Saccharomyces cerevisiae AHC1 – Protein AHC1

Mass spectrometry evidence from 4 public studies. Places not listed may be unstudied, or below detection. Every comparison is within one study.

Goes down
* chromatin fraction of alpha-factor G1-arrested Saccharomyces cerevisiae cells; Zeocin vs untreated, in wild-type cells: 1.6x (n=3)

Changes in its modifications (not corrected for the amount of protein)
* S225 phosphorylation (Q12433): Saccharomyces cerevisiae wild-type cells grown in synthetic dextrose complete medium; nitrogen starvation vs exponential growth, wild type: 1.8x lower (n=6)
* S247 phosphorylation (Q12433): Saccharomyces cerevisiae wild-type cells grown in synthetic dextrose complete medium; nitrogen starvation vs exponential growth, wild type: 2.2x lower (n=6)
* S282 phosphorylation (Q12433): Saccharomyces cerevisiae cells grown in synthetic dextrose complete medium; rim15 deletion vs wild type, both treated with rapamycin for 1 h: 2.5x lower (n=3)
* S505 phosphorylation (Q12433): Saccharomyces cerevisiae BY4741 cells; starvation vs exponential growth: 2.2x lower (n=2)
* S551 phosphorylation (Q12433): Saccharomyces cerevisiae wild-type cells grown in synthetic dextrose complete medium; nitrogen starvation vs exponential growth, wild type: 4.5x lower (n=6)
* T34 phosphorylation (Q12433): Saccharomyces cerevisiae wild-type cells grown in synthetic dextrose complete medium; nitrogen starvation vs exponential growth, wild type: 2x lower (n=6)